## PA5523 (Probable aminotransferase) in Pseudomonas aeruginosa [Q9HT50]

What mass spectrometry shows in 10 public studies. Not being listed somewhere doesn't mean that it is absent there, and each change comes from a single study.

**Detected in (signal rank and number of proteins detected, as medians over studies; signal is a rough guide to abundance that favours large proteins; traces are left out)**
* cultured cells (Pseudomonas aeruginosa with Pseudomonas phage WCHPA-P1): rank 1300 of 3400 (1 study)
* cultured cells (Pseudomonas aeruginosa with Pseudomonas phage phiKZ): rank 1200 of 2700 (1 study)
* cultured cells: rank 1300 of 3000 (8 studies, middle half 770 to 1500)

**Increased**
* Pseudomonas aeruginosa cultured in LB medium to early stationary phase; oxaborole-resistant mutant 11 vs wild type: 1.7x (n=4)